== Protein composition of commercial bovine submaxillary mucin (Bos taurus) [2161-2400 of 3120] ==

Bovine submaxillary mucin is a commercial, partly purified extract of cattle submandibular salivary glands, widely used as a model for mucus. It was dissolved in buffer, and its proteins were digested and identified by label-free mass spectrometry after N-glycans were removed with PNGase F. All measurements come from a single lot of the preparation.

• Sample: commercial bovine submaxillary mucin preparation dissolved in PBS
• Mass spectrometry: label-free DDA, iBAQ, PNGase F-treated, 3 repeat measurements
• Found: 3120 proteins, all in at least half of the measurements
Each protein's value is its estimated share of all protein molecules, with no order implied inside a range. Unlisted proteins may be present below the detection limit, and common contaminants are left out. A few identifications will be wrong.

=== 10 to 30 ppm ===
• ANXA1 Annexin A1
• ATPAF1 ATP synthase mitochondrial F1 complex assembly factor 1
• B3GLCT Beta 3-glucosyltransferase
• C1S Complement C1s subcomponent
• CDC5L Cell division cycle 5-like protein
• DNAJB1 DnaJ homolog subfamily B member 1
• FUCA1 Tissue alpha-L-fucosidase
• G5E5T5 Ig-like domain-containing protein
• GALNT4 Polypeptide N-acetylgalactosaminyltransferase
• GSDMD Gasdermin D
• MATR3 MATR3 protein
• MTMR9 Myotubularin-related protein 9
• PRKG1 cGMP-dependent protein kinase 1
• RCN2 Reticulocalbin 2
• SCGB2A2 SCGB2A2 protein
• SMARCE1 SMARCE1 protein
• SNRPB2 SNRPB2 protein
• TXN2 Thioredoxin, mitochondrial
• UBA7 Ubiquitin like modifier activating enzyme 7

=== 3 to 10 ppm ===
• A0A3Q1LVU0 GBD/FH3 domain-containing protein
• A0A3Q1N173 Uncharacterized protein
• ABCF1 ATP binding cassette subfamily F member 1
• ACAT2 Acetyl-CoA acetyltransferase 2
• ACOX1 Peroxisomal acyl-coenzyme A oxidase 1
• ADHFE1 Hydroxyacid-oxoacid transhydrogenase, mitochondrial
• ADIPOQ Adiponectin
• ADO 2-aminoethanethiol dioxygenase
• ADPRM Manganese-dependent ADP-ribose/CDP-alcohol diphosphatase
• AGO2 Protein argonaute-2
• AGRN Agrin
• AHNAK AHNAK nucleoprotein
• AKAP9 A-kinase anchoring protein 9
• ANK3 ANK3 protein
• ARHGAP18 Rho GTPase activating protein 18
• ARHGEF12 Rho guanine nucleotide exchange factor 12
• ASPA Aspartoacylase
• ASPSCR1 ASPSCR1 protein
• ATG7 Ubiquitin-like modifier-activating enzyme ATG7
• ATP6V0D1 V-type proton ATPase subunit d 1
• ATP6V1D V-type proton ATPase subunit D
• B4GALT1 Beta-1,4-galactosyltransferase 1
• BAG6 Large proline-rich protein BAG6
• BCAS2 Pre-mRNA-splicing factor SPF27
• BCCIP BRCA2 and CDKN1A-interacting protein
• BID2 BH3-interacting domain death agonist
• BoLA MHC class I heavy chain
• BoLA-DRA MHC class II antigen
• BRCC3 Lys-63-specific deubiquitinase BRCC36
• C8A Complement C8 alpha chain
• CADPS2 Calcium dependent secretion activator 2
• CAMK2D Calcium/calmodulin-dependent protein kinase type II subunit delta
• CASP13/CASP4 Caspase-13
• CAVIN2 Caveolae associated protein 2
• CCDC22 Coiled-coil domain-containing protein 22
• CD109 CD109 molecule
• CD209 CD209 molecule
• CD93 CD93 molecule
• CERT1 Ceramide transfer protein
• CFH Complement factor H
• CHKA Choline kinase alpha
• CIAPIN1 Anamorsin
• CIRBP Cold-inducible RNA-binding protein
• CLIC5 Chloride intracellular channel protein 5
• CNOT10 CCR4-NOT transcription complex subunit 10
• COG2 Conserved oligomeric Golgi complex subunit 2
• COG3 Conserved oligomeric Golgi complex subunit 3
• COG8 Conserved oligomeric Golgi complex subunit 8
• COLGALT1 Procollagen galactosyltransferase 1
• COMMD4 COMM domain-containing protein 4
• COMMD5 COMM domain-containing protein 5
• CRACR2A Calcium release activated channel regulator 2A
• CSNK1A1 Casein kinase I isoform alpha
• CTDSP1 Protein-serine/threonine phosphatase
• D2HGDH D-2-hydroxyglutarate dehydrogenase, mitochondrial
• DBN1 Drebrin 1
• DCTN4 Dynactin subunit 4
• DDX39A RNA helicase
• DDX5 Probable ATP-dependent RNA helicase DDX5
• DERA Deoxyribose-phosphate aldolase
• DNAJA1 DnaJ homolog subfamily A member 1
• DNAJB6 DnaJ homolog subfamily B member 6
• DPP4 Dipeptidyl peptidase 4
• DPP9 Dipeptidyl peptidase 9
• EFL1 Elongation factor like GTPase 1
• EHD3 EH domain containing 3
• EIF4G3 Eukaryotic translation initiation factor 4 gamma 3
• ELP1 Elongator complex protein 1
• ELP2 Elongator complex protein 2
• ENO3 Beta-enolase
• EPDR1 Mammalian ependymin-related protein 1
• ERBIN Erbb2 interacting protein
• EXOC7 Exocyst complex component 7
• FAM169A Family with sequence similarity 169 member A
• FARP1 FERM, ARH/RhoGEF and pleckstrin domain protein 1
• FHIP1A FHF complex subunit HOOK interacting protein 1A
• FKBP5 Peptidylprolyl isomerase
• FOLH1 FOLH1 protein
• GALT Galactose-1-phosphate uridylyltransferase
• GATD1 Glutamine amidotransferase-like class 1 domain-containing protein 1
• GFM1 Elongation factor G, mitochondrial
• GLYAT Glycine N-acyltransferase
• GNAO1 Guanine nucleotide-binding protein G(o) subunit alpha
• GOSR2 Uncharacterized protein
• GSK3B Glycogen synthase kinase-3 beta
• GTF2I General transcription factor II-I
• GXYLT1 Glucoside xylosyltransferase 1
• HECTD3 HECT domain E3 ubiquitin protein ligase 3
• HSPA12A Heat shock protein family A (Hsp70) member 12A
• HSPG2 Heparan sulfate proteoglycan 2
• IDNK Gluconokinase
• IFI44L Interferon induced protein 44 like
• IGFALS Insulin-like growth factor binding protein acid labile subunit
• ILKAP Integrin-linked kinase-associated serine/threonine phosphatase 2C
• IST1 IST1 homolog
• ITGA6 Integrin subunit alpha 6
• ITGB4 Integrin beta
• KANK2 KN motif and ankyrin repeat domain-containing protein 2
• KDM1A Lysine-specific histone demethylase
• KIFBP KIF-binding protein
• KPNA2 Importin subunit alpha
• LARP7 LARP7 protein
• LLGL1 Lethal(2) giant larvae protein homolog 1
• LLGL2 LLGL scribble cell polarity complex component 2
• LMOD1 Leiomodin 1
• LOC100141266 Tubulin alpha chain
• LOC107131172 Hemoglobin fetal subunit beta
• LPP LIM domain containing preferred translocation partner in lipoma
• LTBP2 Latent-transforming growth factor beta-binding protein 2
• MAP2K4 Mitogen-activated protein kinase kinase 4
• MAPKAPK3 MAP kinase-activated protein kinase 3
• MARK2 Non-specific serine/threonine protein kinase
• MCM2 DNA replication licensing factor MCM2
• MCM6 DNA replication licensing factor MCM6
• MECP2 Methyl-CpG-binding protein 2
• MEIS1 MEIS1 protein
• MESD LRP chaperone MESD
• METAP2 Methionine aminopeptidase 2
• MGAT1 Alpha-1,3-mannosyl-glycoprotein 2-beta-N-acetylglucosaminyltransferase
• MIA3 Transport and Golgi organization protein 1 homolog
• MIX23 Protein MIX23
• MMAB Corrinoid adenosyltransferase MMAB
• MPG DNA-3-methyladenine glycosylase II
• MRPL15 Large ribosomal subunit protein uL15m
• MRPL21 Large ribosomal subunit protein bL21m
• MTARC2 Mitochondrial amidoxime reducing component 2
• MTMR6 Phosphatidylinositol-3-phosphatase
• MYEF2 MYEF2 protein
• MYH9 Myosin heavy chain 9
• NBAS NBAS subunit of NRZ tethering complex
• NDRG1 Protein NDRG1
• NDRG3 Protein NDRG3
• NDUFA10 NADH dehydrogenase [ubiquinone] 1 alpha subcomplex subunit 10, mitochondrial
• NDUFS3 NADH dehydrogenase [ubiquinone] iron-sulfur protein 3, mitochondrial
• NFIC Nuclear factor 1
• NFKB1 Nuclear factor NF-kappa-B p105 subunit
• NGLY1 Peptide-N(4)-(N-acetyl-beta-glucosaminyl)asparagine amidase
• NMT1 Glycylpeptide N-tetradecanoyltransferase 1
• NSMAF Neutral sphingomyelinase activation associated factor
• NTPCR Cancer-related nucleoside-triphosphatase homolog
• NXPE4 Neurexophilin and PC-esterase domain family member 4
• p97bcnt2 Bucentaur-2
• PCDH1 Protocadherin 1
• PDE4D Phosphodiesterase
• PI4KA Phosphatidylinositol 4-kinase alpha
• PLCB1 1-phosphatidylinositol 4,5-bisphosphate phosphodiesterase beta-1
• PLIN1 Perilipin
• PLIN4 Perilipin 4
• PLTP Phospholipid transfer protein
• PMM1 Phosphomannomutase
• PPP1R21 Protein phosphatase 1 regulatory subunit 21
• PROC Vitamin K-dependent protein C
• PRPF8 PRPF8 protein
• PSMD10 Proteasome 26S subunit, non-ATPase 10
• PYGM Glycogen phosphorylase, muscle form
• QTRT1 Queuine tRNA-ribosyltransferase catalytic subunit 1
• RAB4B Ras-related protein Rab-4
• RAB9A RAB9A, member RAS onco family
• RABGEF1 Rab5 GDP/GTP exchange factor
• RALY RALY protein
• RAP1GAP2 RAP1 GTPase activating protein 2
• RASA1 Ras GTPase-activating protein 1
• RBBP7 Histone-binding protein RBBP7
• RBM25 RNA binding motif protein 25
• RBM3 RNA binding motif protein 3
• RBM4 RNA-binding protein 4
• RCN3 Reticulocalbin-3
• RETREG3 Reticulophagy regulator family member 3
• RNF114 E3 ubiquitin-protein ligase RNF114
• RNF123 Ring finger protein 123
• RPP25L Ribonuclease P protein subunit p25-like protein
• RPP30 Ribonuclease P protein subunit p30
• RRM1 Ribonucleoside-diphosphate reductase
• RUFY1 RUN and FYVE domain containing 1
• SCO1 Protein SCO1 homolog, mitochondrial
• SEPTIN5 Septin-5
• SERPINA10 Serpin family A member 10
• SERPINA3-3/SERPINA3-4/SERPINA3-6 Serpin A3-3
• SERPINA5 Plasma serine protease inhibitor
• SETD3 Protein-histidine N-methyltransferase
• SF1 Splicing factor 1
• SHOC2 Leucine-rich repeat protein SHOC-2
• SKIV2L Ski2 like RNA helicase
• SLC44A1 Choline transporter-like protein
• SMARCA5 SWI/SNF related, matrix associated, actin dependent regulator of chromatin, subfamily a, member 5
• SMARCD2 SWI/SNF-related matrix-associated actin-dependent regulator of chromatin subfamily D member 2
• SNX27 Sorting nexin-27
• SPATS2 Spermatosis associated serine rich 2
• SPATS2L Spermatosis associated serine rich 2 like
• SRPK1 SRSF protein kinase 1
• SRRM1 Serine and arginine repetitive matrix 1
• SRSF11 Serine and arginine rich splicing factor 11
• SSH3 Protein-serine/threonine phosphatase
• STAG1 Stromal antigen 1
• STRIP1 Striatin-interacting protein 1
• SYNJ2BP Synaptojanin-2-binding protein
• TAF15 TATA-box binding protein associated factor 15
• TBL2 Transducin (Beta)-like 2
• THUMPD3 tRNA (guanine(6)-N(2))-methyltransferase THUMP3
• TM9SF3 Transmembrane 9 superfamily member
• TMCO6 Transmembrane and coiled-coil domains 6
• TMED4 Transmembrane p24 trafficking protein 4
• TMF1 TATA element modulatory factor 1
• TMOD3 Tropomodulin 3 (Ubiquitous)
• TNFAIP8 Tumor necrosis factor alpha-induced protein 8
• TNS3 Tensin 3
• TOM1L1 Target of myb1 (Chicken)-like 1
• TTC39A Tetratricopeptide repeat domain 39A
• TUBB2B Tubulin beta-2B chain
• TXNDC9 Thioredoxin domain-containing protein 9
• TXNRD2 Thioredoxin reductase 2, mitochondrial
• UBQLN1 UBQLN1 protein
• UQCC1 Ubiquinol-cytochrome c reductase complex assembly factor 1
• USP4 Ubiquitin carboxyl-terminal hydrolase 4
• VAC14 Protein VAC14 homolog
• VPS4B Vacuolar protein sorting-associated protein 4B
• VPS51 Vacuolar protein sorting-associated protein 51 homolog
• WDR73 WD repeat domain 73
• WNK1 Non-specific serine/threonine protein kinase
• YES1 Tyrosine-protein kinase
• ZNF259 Zinc finger protein ZPR1